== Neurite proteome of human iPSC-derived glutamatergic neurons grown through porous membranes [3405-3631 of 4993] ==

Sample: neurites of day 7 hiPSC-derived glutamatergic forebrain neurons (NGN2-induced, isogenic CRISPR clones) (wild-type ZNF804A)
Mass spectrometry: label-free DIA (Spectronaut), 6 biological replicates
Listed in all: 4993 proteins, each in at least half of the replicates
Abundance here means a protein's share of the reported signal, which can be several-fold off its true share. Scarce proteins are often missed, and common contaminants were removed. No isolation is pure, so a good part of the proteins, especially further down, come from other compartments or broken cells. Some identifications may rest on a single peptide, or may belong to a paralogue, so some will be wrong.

3405. ARF6 (ADP-ribosylation factor 6): 24 ppm
3406. ALG11 (GDP-Man:Man(3)GlcNAc(2)-PP-Dol alpha-1,2-mannosyltransferase): 24 ppm
3407. TMEM9 (Proton-transporting V-type ATPase complex assembly regulator TMEM9): 24 ppm
3408. ILVBL (2-hydroxyacyl-CoA lyase 2): 24 ppm
3409. SMAD2 (Mothers against decapentaplegic homolog 2): 24 ppm
3410. UBE2J1 (Ubiquitin-conjugating enzyme E2 J1): 24 ppm
3411. POLR2G (DNA-directed RNA polymerase II subunit RPB7): 24 ppm
3412. RAD21 (Double-strand-break repair protein rad21 homolog): 24 ppm
3413. CTSA (Lysosomal protective protein): 24 ppm
3414. NBN (Nibrin): 24 ppm
3415. SLC1A2 (Amino acid transporter): 24 ppm
3416. CACNB1 (Voltage-dependent L-type calcium channel subunit beta-1): 24 ppm
3417. CRTAP (Cartilage-associated protein): 24 ppm
3418. STX2 (Syntaxin-2): 24 ppm
3419. TAF15 (TATA-binding protein-associated factor 2N): 24 ppm
3420. PPM1L (Protein phosphatase 1L): 24 ppm
3421. SORCS2 (VPS10 domain-containing receptor SorCS2): 24 ppm
3422. WRNIP1 (ATPase WRNIP1): 24 ppm
3423. TBL1XR1 (F-box-like/WD repeat-containing protein TBL1XR1): 24 ppm
3424. AKAP6 (A-kinase anchor protein 6): 24 ppm
3425. ANKIB1 (Ankyrin repeat and IBR domain-containing protein 1): 24 ppm
3426. BACE1 (Beta-secretase 1): 24 ppm
3427. TANK (TRAF family member-associated NF-kappa-B activator): 23 ppm
3428. SYPL1 (Synaptophysin-like protein 1): 23 ppm
3429. NUDT16L1 (Tudor-interacting repair regulator protein): 23 ppm
3430. WDR12 (Ribosome biogenesis protein WDR12): 23 ppm
3431. CLPTM1L (Lipid scramblase CLPTM1L): 23 ppm
3432. TMEM132E (Transmembrane protein 132E): 23 ppm
3433. TRIP4 (Activating signal cointegrator 1): 23 ppm
3434. COL1A1 (Collagen alpha-1(I) chain): 23 ppm
3435. ZNG1B/ZNG1A (Zinc-regulated GTPase metalloprotein activator 1B): 23 ppm
3436. XPR1 (Solute carrier family 53 member 1): 23 ppm
3437. CELF4 (CUGBP Elav-like family member 4): 23 ppm
3438. VPS52 (Vacuolar protein sorting-associated protein 52 homolog): 23 ppm
3439. CWF19L1 (CWF19-like protein 1): 23 ppm
3440. PUS1 (Pseudouridylate synthase 1 homolog): 23 ppm
3441. AKAP9 (A-kinase anchor protein 9): 23 ppm
3442. DAGLB (Diacylglycerol lipase-beta): 23 ppm
3443. TFAP2D (Transcription factor AP-2-delta): 23 ppm
3444. PLCB4 (1-phosphatidylinositol 4,5-bisphosphate phosphodiesterase): 23 ppm
3445. OCIAD2 (OCIA domain-containing protein 2): 23 ppm
3446. SQSTM1 (Sequestosome-1): 23 ppm
3447. DHRS11 (Dehydrogenase/reductase SDR family member 11): 23 ppm
3448. MAD1L1 (Mitotic spindle assembly checkpoint protein MAD1): 23 ppm
3449. MRPL41 (Large ribosomal subunit protein mL41): 23 ppm
3450. CERT1 (Ceramide transfer protein): 23 ppm
3451. NRP1 (Neuropilin-1): 23 ppm
3452. LARP7 (La-related protein 7): 23 ppm
3453. OXR1 (Oxidation resistance protein 1): 23 ppm
3454. DCP1A (mRNA-decapping enzyme 1A): 23 ppm
3455. SETD1A (Histone-lysine N-methyltransferase SETD1A): 23 ppm
3456. CYP20A1 (Cytochrome P450 20A1): 23 ppm
3457. COA7 (Cytochrome c oxidase assembly factor 7): 23 ppm
3458. MANBA (Beta-mannosidase): 23 ppm
3459. ADGRG1 (Adhesion G-protein coupled receptor G1): 23 ppm
3460. RPS4Y1 (Small ribosomal subunit protein eS4, Y isoform 1): 23 ppm
3461. POU3F2 (POU domain, class 3, transcription factor 2): 23 ppm
3462. GBE1 (1,4-alpha-glucan-branching enzyme): 23 ppm
3463. NELFCD (Negative elongation factor C/D): 23 ppm
3464. RIMS3 (Regulating synaptic membrane exocytosis protein 3): 23 ppm
3465. ROCK2 (Rho-associated protein kinase 2): 23 ppm
3466. LAMTOR2 (Ragulator complex protein LAMTOR2): 23 ppm
3467. SACS (Sacsin): 23 ppm
3468. SLC4A8 (Electroneutral sodium bicarbonate exchanger 1): 23 ppm
3469. ACY1 (Aminoacylase-1): 23 ppm
3470. DPH2 (2-(3-amino-3-carboxypropyl)histidine synthase subunit 2): 23 ppm
3471. MRPS16 (Small ribosomal subunit protein bS16m): 23 ppm
3472. GLUL (Glutamine synthetase): 23 ppm
3473. KDSR (3-ketodihydrosphingosine reductase): 23 ppm
3474. NLGN4X (Neuroligin-4, X-linked): 23 ppm
3475. SCLY (Selenocysteine lyase): 23 ppm
3476. PGBD5 (PiggyBac transposable element-derived protein 5): 23 ppm
3477. NUP58 (Nucleoporin p58/p45): 22 ppm
3478. NIPBL (Nipped-B-like protein): 22 ppm
3479. USP12/USP46 (Ubiquitin carboxyl-terminal hydrolase 12): 22 ppm
3480. IDH3G (Isocitrate dehydrogenase [NAD] subunit gamma, mitochondrial): 22 ppm
3481. STX5 (Syntaxin-5): 22 ppm
3482. CSRP1 (Cysteine and glycine-rich protein 1): 22 ppm
3483. NDRG2 (Protein NDRG2): 22 ppm
3484. TRPV2 (Transient receptor potential cation channel subfamily V member 2): 22 ppm
3485. CREBBP (CREB-binding protein): 22 ppm
3486. WDR70 (WD repeat-containing protein 70): 22 ppm
3487. PRKG2 (cGMP-dependent protein kinase 2): 22 ppm
3488. PSME3IP1 (PSME3-interacting protein): 22 ppm
3489. UBE2E1/UBE2E3/UBE2E2 (Ubiquitin-conjugating enzyme E2 E1): 22 ppm
3490. METTL14 (N(6)-adenosine-methyltransferase non-catalytic subunit METTL14): 22 ppm
3491. YES1 (Tyrosine-protein kinase Yes): 22 ppm
3492. LHPP (Phospholysine phosphohistidine inorganic pyrophosphate phosphatase): 22 ppm
3493. TEX10 (Testis-expressed protein 10): 22 ppm
3494. NUDT9 (ADP-ribose pyrophosphatase, mitochondrial): 22 ppm
3495. MRPL13 (Large ribosomal subunit protein uL13m): 22 ppm
3496. ME1 (NADP-dependent malic enzyme): 22 ppm
3497. SNRNP27 (U4/U6.U5 small nuclear ribonucleoprotein 27 kDa protein): 22 ppm
3498. FYTTD1 (UAP56-interacting factor): 22 ppm
3499. SLC35A4 (SLC35A4 upstream open reading frame protein): 22 ppm
3500. TMLHE (Trimethyllysine dioxygenase, mitochondrial): 22 ppm
3501. THG1L (Probable tRNA(His) guanylyltransferase): 22 ppm
3502. MTA1 (Metastasis-associated protein MTA1): 22 ppm
3503. SMYD3 (Histone-lysine N-methyltransferase SMYD3): 22 ppm
3504. IGFBPL1 (Insulin-like growth factor-binding protein-like 1): 22 ppm
3505. ARFGEF2 (Brefeldin A-inhibited guanine nucleotide-exchange protein 2): 22 ppm
3506. DCK (Deoxycytidine kinase): 22 ppm
3507. NCOA2 (Nuclear receptor coactivator 2): 22 ppm
3508. NUDT12 (NAD-capped RNA hydrolase NUDT12): 22 ppm
3509. MFAP1 (Microfibrillar-associated protein 1): 22 ppm
3510. FER (Tyrosine-protein kinase Fer): 22 ppm
3511. EXOSC9 (Exosome complex component RRP45): 22 ppm
3512. UBR7 (Putative E3 ubiquitin-protein ligase UBR7): 22 ppm
3513. ACYP1 (Acylphosphatase-1): 22 ppm
3514. MBOAT7 (Membrane-bound acylglycerophosphatidylinositol O-acyltransferase MBOAT7): 22 ppm
3515. SDSL (Serine dehydratase-like): 22 ppm
3516. SEL1L (Protein sel-1 homolog 1): 22 ppm
3517. RBMS1/RBMS3 (RNA-binding motif, single-stranded-interacting protein 1): 22 ppm
3518. ARHGAP32 (Rho GTPase-activating protein 32): 22 ppm
3519. SMAD1 (Mothers against decapentaplegic homolog 1): 22 ppm
3520. PUM2 (Pumilio homolog 2): 22 ppm
3521. MPP7 (MAGUK p55 subfamily member 7): 22 ppm
3522. CHMP1A (Charged multivesicular body protein 1a): 22 ppm
3523. CDC16 (Cell division cycle protein 16 homolog): 22 ppm
3524. ZNF532 (Zinc finger protein 532): 22 ppm
3525. TTC9C (Tetratricopeptide repeat protein 9C): 22 ppm
3526. RRP9 (U3 small nucleolar RNA-interacting protein 2): 22 ppm
3527. NPR2 (Atrial natriuretic peptide receptor 2): 22 ppm
3528. NHEJ1 (Non-homologous end-joining factor 1): 21 ppm
3529. DHRS1 (Dehydrogenase/reductase SDR family member 1): 21 ppm
3530. ATRN (Attractin): 21 ppm
3531. WNK3 (Serine/threonine-protein kinase WNK3): 21 ppm
3532. MZT2B/MZT2A (Mitotic-spindle organizing protein 2B): 21 ppm
3533. RBM6 (RNA-binding protein 6): 21 ppm
3534. PDXK (Pyridoxal kinase): 21 ppm
3535. MT-ND5 (NADH-ubiquinone oxidoreductase chain 5): 21 ppm
3536. ACOT8 (Acyl-coenzyme A thioesterase 8): 21 ppm
3537. MALT1 (Mucosa-associated lymphoid tissue lymphoma translocation protein 1): 21 ppm
3538. OS9 (Protein OS-9): 21 ppm
3539. GSTK1 (Glutathione S-transferase kappa 1): 21 ppm
3540. GABBR2 (Gamma-aminobutyric acid type B receptor subunit 2): 21 ppm
3541. CEP97 (Centrosomal protein of 97 kDa): 21 ppm
3542. CAMK2D (Calcium/calmodulin-dependent protein kinase type II subunit delta): 21 ppm
3543. DCAF5 (DDB1- and CUL4-associated factor 5): 21 ppm
3544. MRPS9 (Small ribosomal subunit protein uS9m): 21 ppm
3545. TLE5 (TLE family member 5): 21 ppm
3546. NECTIN1 (Nectin-1): 21 ppm
3547. RAP2B (Ras-related protein Rap-2b): 21 ppm
3548. SYNE2 (Nesprin-2): 21 ppm
3549. SPAG7 (Sperm-associated antigen 7): 21 ppm
3550. DMTN (Dematin): 21 ppm
3551. FBXO2 (F-box only protein 2): 21 ppm
3552. YTHDF1 (YTH domain-containing family protein 1): 21 ppm
3553. PRKACG (cAMP-dependent protein kinase catalytic subunit gamma): 21 ppm
3554. ZNF512 (Zinc finger protein 512): 21 ppm
3555. TBC1D9B (TBC1 domain family member 9B): 21 ppm
3556. TBRG4 (FAST kinase domain-containing protein 4): 21 ppm
3557. APBB1 (Amyloid beta precursor protein binding family B member 1): 21 ppm
3558. MEN1 (Menin): 21 ppm
3559. APBA2 (Amyloid-beta A4 precursor protein-binding family A member 2): 21 ppm
3560. TIMM17B (Mitochondrial import inner membrane translocase subunit Tim17-B): 21 ppm
3561. RASSF2 (Ras association domain-containing protein 2): 21 ppm
3562. YARS2 (Tyrosine--tRNA ligase, mitochondrial): 21 ppm
3563. TNC (Tenascin): 21 ppm
3564. PAM (Peptidyl-glycine alpha-amidating monooxygenase): 21 ppm
3565. UBE3C (Ubiquitin-protein ligase E3C): 21 ppm
3566. CLTB (Clathrin light chain B): 21 ppm
3567. CLCC1 (Chloride channel CLIC-like protein 1): 21 ppm
3568. ARPP19 (cAMP-regulated phosphoprotein 19): 21 ppm
3569. UBE2G1 (Ubiquitin-conjugating enzyme E2 G1): 21 ppm
3570. A0A1W2PRB8 (Cofactor required for Sp1 transcriptional activation subunit 6): 21 ppm
3571. POLB (DNA polymerase beta): 21 ppm
3572. PTRH2 (Peptidyl-tRNA hydrolase 2, mitochondrial): 21 ppm
3573. B4GALNT1 (Beta-1,4 N-acetylgalactosaminyltransferase 1): 21 ppm
3574. SRA1 (Steroid receptor RNA activator 1): 21 ppm
3575. MRPS17 (Small ribosomal subunit protein uS17m): 21 ppm
3576. UCKL1 (Uridine-cytidine kinase-like 1): 21 ppm
3577. ARL15 (ADP-ribosylation factor-like protein 15): 21 ppm
3578. HS6ST1 (Heparan-sulfate 6-O-sulfotransferase 1): 21 ppm
3579. MINK1 (Misshapen-like kinase 1): 21 ppm
3580. CDK16 (Cyclin-dependent kinase 16): 21 ppm
3581. ANO6 (Anoctamin-6): 21 ppm
3582. PAXX (Protein PAXX): 21 ppm
3583. NELFB (Negative elongation factor B): 21 ppm
3584. PPFIA2 (Liprin-alpha-2): 21 ppm
3585. ITM2C (Integral membrane protein 2C): 21 ppm
3586. GOPC (Golgi-associated PDZ and coiled-coil motif-containing protein): 21 ppm
3587. MECP2 (Methyl-CpG-binding protein 2): 21 ppm
3588. KLHDC8A (Kelch domain-containing protein 8A): 21 ppm
3589. NR2C2 (Nuclear receptor subfamily 2 group C member 2): 21 ppm
3590. SGSH (N-sulphoglucosamine sulphohydrolase): 21 ppm
3591. DPH5 (Diphthine methyl ester synthase): 21 ppm
3592. INPP5A (Inositol polyphosphate-5-phosphatase A): 21 ppm
3593. PHACTR4 (Phosphatase and actin regulator 4): 21 ppm
3594. HAT1 (Histone acetyltransferase type B catalytic subunit): 21 ppm
3595. TTC9 (Tetratricopeptide repeat protein 9A): 21 ppm
3596. CCDC25 (Coiled-coil domain-containing protein 25): 21 ppm
3597. TUBGCP3 (Gamma-tubulin complex component 3): 20 ppm
3598. SAR1B (Small COPII coat GTPase SAR1B): 20 ppm
3599. NF1 (Neurofibromin): 20 ppm
3600. CRYBG3 (Very large A-kinase anchor protein): 20 ppm
3601. MRPL2 (Large ribosomal subunit protein uL2m): 20 ppm
3602. PEX14 (Peroxisomal membrane protein PEX14): 20 ppm
3603. ABCF2 (ATP-binding cassette sub-family F member 2): 20 ppm
3604. DPP6 (A-type potassium channel modulatory protein DPP6): 20 ppm
3605. P3H1 (Prolyl 3-hydroxylase 1): 20 ppm
3606. ABL2 (Tyrosine-protein kinase ABL2): 20 ppm
3607. NME2P1 (Putative nucleoside diphosphate kinase): 20 ppm
3608. RIDA (2-iminobutanoate/2-iminopropanoate deaminase): 20 ppm
3609. STK38L (Serine/threonine-protein kinase 38-like): 20 ppm
3610. PSMG1 (Proteasome assembly chaperone 1): 20 ppm
3611. SNX11 (Sorting nexin-11): 20 ppm
3612. BOD1L1 (Biorientation of chromosomes in cell division protein 1-like 1): 20 ppm
3613. SLC4A1AP (Kanadaptin): 20 ppm
3614. SLC9A6 (Sodium/hydrogen exchanger 6): 20 ppm
3615. UCK2 (Uridine-cytidine kinase 2): 20 ppm
3616. PNKD (Probable thioesterase PNKD): 20 ppm
3617. KDM3B (Lysine-specific demethylase 3B): 20 ppm
3618. MFGE8 (Lactadherin): 20 ppm
3619. BCAP31 (B-cell receptor-associated protein 31): 20 ppm
3620. TOMM22 (Mitochondrial import receptor subunit TOM22 homolog): 20 ppm
3621. SH3PXD2A (SH3 and PX domain-containing protein 2A): 20 ppm
3622. PLPP6 (Polyisoprenoid diphosphate/phosphate phosphohydrolase PLPP6): 20 ppm
3623. PTPN2 (Tyrosine-protein phosphatase non-receptor type 2): 20 ppm
3624. FBXL18 (F-box/LRR-repeat protein 18): 20 ppm
3625. ABCA3 (Phospholipid-transporting ATPase ABCA3): 20 ppm
3626. CREB1 (Cyclic AMP-responsive element-binding protein 1): 20 ppm
3627. ZFAND6 (AN1-type zinc finger protein 6): 20 ppm
3628. SYNM (Synemin): 20 ppm
3629. NDUFB5 (NADH dehydrogenase [ubiquinone] 1 beta subcomplex subunit 5, mitochondrial): 20 ppm
3630. DNAJC13 (DnaJ homolog subfamily C member 13): 20 ppm
3631. SNTB2 (Beta-2-syntrophin): 20 ppm